# Rpl34 – Large ribosomal subunit protein eL34, Rattus norvegicus [P11250]

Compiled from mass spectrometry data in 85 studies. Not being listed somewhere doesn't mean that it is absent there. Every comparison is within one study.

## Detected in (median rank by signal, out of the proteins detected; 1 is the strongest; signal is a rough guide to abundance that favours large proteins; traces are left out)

submandibular gland; rank 240 of 4700 (1 study)
spleen; rank 220 of 2600 (1 study)
INS-1 832/13 cells; rank 240 of 3200 (1 study)
testis; rank 250 of 3000 (4 studies, 110 to 690)
heart primordium; rank 400 of 7200 (1 study)
kidney tubules; rank 380 of 5900 (1 study)
atrial cardiomyocytes; rank 330 of 4400 (1 study)
bone marrow mesenchymal stromal cells; rank 430 of 7300 (1 study)
lung; rank 320 of 3900 (2 studies, 280 to 350)
glomerulus; rank 410 of 6200 (1 study)
RCS cells; rank 320 of 3400 (1 study)
R28 cells; rank 390 of 4200 (1 study)
oligodendrocyte precursor cells; rank 360 of 3400 (1 study)
primitive heart tube; rank 530 of 7100 (1 study)
INS-1 cells; rank 450 of 5000 (1 study)
skin; rank 190 of 780 (1 study)
thymus; rank 430 of 3800 (1 study)
INS-1E cells; rank 560 of 6300 (2 studies, 220 to 900)
skeletal muscle; rank 380 of 2600 (2 studies, 350 to 410)
cultured neuronal cells; rank 620 of 6300 (1 study)
kidney; rank 510 of 4000 (6 studies, 170 to 1300)
primary hepatocytes; rank 420 of 2200 (1 study)
spermatids; rank 600 of 4200 (1 study)
periodontal ligament; rank 230 of 600 (1 study)
PC12 cells; rank 510 of 2900 (2 studies, 420 to 600)
cerebral cortex; rank 680 of 3900 (1 study)
liver; rank 610 of 3000 (12 studies, middle half 450 to 1100)
frontal cortex; rank 920 of 6700 (1 study)
spermatocytes; rank 750 of 4300 (1 study)
left ventricle; rank 870 of 5400 (1 study)
heart; rank 840 of 4400 (7 studies, 500 to 3000)
cardiomyocytes; rank 790 of 3500 (4 studies, 570 to 1300)
Sertoli cells; rank 890 of 4400 (1 study)
blood; rank 510 of 1400 (1 study)
right atrium; rank 1100 of 5700 (1 study)
left atrium; rank 1200 of 5600 (1 study)
heart left ventricle; rank 1000 of 3400 (3 studies, 880 to 1200)
ependymal cells; rank 590 of 1100 (1 study)
hippocampus; rank 1200 of 4800 (7 studies, 920 to 1800)
bronchoalveolar lavage fluid; rank 590 of 1100 (1 study)
right ventricle; rank 1300 of 5300 (1 study)
brain; rank 1000 of 3300 (7 studies, 330 to 1900)
cortical neurons; rank 1100 of 3300 (2 studies, 790 to 1300)
medial prefrontal cortex; rank 1300 of 4500 (1 study)
muscle; rank 710 of 1400 (1 study)
cardiac fibroblasts; rank 1000 of 2800 (1 study)
nucleus accumbens; rank 1600 of 5900 (2 studies, 850 to 2300)
ovary; rank 1200 of 2400 (1 study)
prostate; rank 1500 of 3900 (1 study)
medial amygdala; rank 1700 of 4500 (1 study)
spinal cord; rank 1900 of 5500 (4 studies, 760 to 4700)
cerebellum molecular layer; rank 1900 of 5100 (1 study)
neocortex; rank 1600 of 3300 (1 study)
neurointermediate lobe of pituitary; rank 2500 of 7400 (2 studies, 1600 to 3400)
heart ventricle; rank 1400 of 2100 (1 study)
cerebellar white matter; rank 2100 of 4900 (1 study)
lateral septum; rank 1900 of 3800 (1 study)
trigeminal ganglion; rank 2700 of 4800 (1 study)
astrocytes; rank 2400 of 3700 (1 study)

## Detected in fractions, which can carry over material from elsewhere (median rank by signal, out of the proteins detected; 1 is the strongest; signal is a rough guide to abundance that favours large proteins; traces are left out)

INS-1E cells, nucleus; rank 170 of 9300 (1 study)
INS-1E cells, membranes; rank 180 of 9300 (1 study)
liver, microsomes; rank 320 of 5400 (1 study)
INS-1E cells, cytoplasm; rank 370 of 6800 (1 study)
L6 myoblasts, membranes; rank 410 of 6200 (1 study)
forebrain, nucleus; rank 180 of 850 (1 study)
spermatids, manchette; rank 320 of 1700 (1 study)
brain, synaptic vesicles; rank 690 of 3200 (1 study)
frontal cortex, synaptosomes; rank 1200 of 6700 (1 study)

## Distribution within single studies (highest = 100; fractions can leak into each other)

liver 100, spleen 61, testis 55, kidney 53, down to heart 28
fractions of INS-1E cells: nucleus 100, membranes 56, whole 44, cytoplasm 38

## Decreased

3 days of differentiation vs undifferentiated myoblasts — membrane-enriched fraction of rat L6 myoblast cell line differentiated into myotubes — 1.4-fold (n=3)

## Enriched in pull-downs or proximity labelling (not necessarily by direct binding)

Lys63-ubiquitin pull-down vs control pull-down — pull-downs from primary rat cortical neuron cultures — 8.2-fold (n=3)

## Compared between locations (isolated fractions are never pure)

brain vs liver — Rattus norvegicus — 1.6-fold lower (n=3)
defect callus with scaffold vs contralateral bone, diabetic rats, 21 days — femoral bone tissue of rats — 1.7-fold higher (n=4)
nucleus vs total lysate — Rattus norvegicus INS-1E cells — 2.2-fold higher (n=3)
kidney vs liver — Rattus norvegicus — 1.5-fold lower (n=3)
liver vs brain — Rattus norvegicus — 3.2-fold higher (n=8, technical repeats)
skeletal muscle vs liver, both fresh frozen — Rattus norvegicus — 2.4-fold lower (n=4)
testis vs liver, both fresh frozen — Rattus norvegicus — 1.9-fold lower (n=4)

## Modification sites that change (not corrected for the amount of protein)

S12 phosphorylation (B2RZD4): cyclosporine A (3 weeks) vs saline vehicle — kidney of Wistar rats — 1.5-fold higher (n=4)